Drosophila melanogaster Actin-related protein 2/3 complex subunit 2 (Arpc2)

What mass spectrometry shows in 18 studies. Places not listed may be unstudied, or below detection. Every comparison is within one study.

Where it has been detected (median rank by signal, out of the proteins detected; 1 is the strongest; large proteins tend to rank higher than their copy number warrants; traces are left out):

- preblastoderm embryo extract	#560 of 2500 (1 study)
- prepupa	#940 of 6900 (1 study)
- S2 cells (Drosophila melanogaster with Cricket paralysis virus)	#430 of 1400 (1 study)
- S2 cells	#440 of 1400 (1 study)
- S2R+ cells	#870 of 4200 (1 study)
- midgut	#660 of 1400 (3 studies, 340 to 760)
- head	#1400 of 5300 (3 studies, 1200 to 1800)
- larva	#1400 of 5100 (2 studies, 1300 to 1400)
- whole body	#1700 of 4900 (2 studies, 1500 to 1900)
- testis	#2100 of 5700 (1 study)

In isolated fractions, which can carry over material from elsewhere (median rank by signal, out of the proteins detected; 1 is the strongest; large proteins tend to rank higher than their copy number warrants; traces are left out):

- L2-4 cells, chromatin	#370 of 3400 (1 study)
- L2-4 cells, cytoplasm	#520 of 3300 (1 study)
- L2-4 cells, soluble nuclear extract	#560 of 3800 (1 study)
- L2-4 cells, membranes	#830 of 3900 (1 study)
- Kc167 cells, nucleus	#820 of 3600 (1 study)

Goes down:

- indirect flight muscles of adult Drosophila melanogaster | salm knockdown vs wild type | 2-fold (n=2)

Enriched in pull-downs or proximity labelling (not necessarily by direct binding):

- immunoprecipitates from synaptosome preparations of adult Drosophila melanogaster heads | anti-BRP immunoprecipitation vs IgG control | 9.3-fold (n=4)
- anti-Myc immunoprecipitates from Drosophila melanogaster S2 cells | Myc::Ecd del34 pull-down vs mock | 4.3-fold (n=4)

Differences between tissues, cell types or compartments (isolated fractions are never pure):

- Drosophila melanogaster | jump muscle vs flight muscle | 2.8-fold lower (n=2)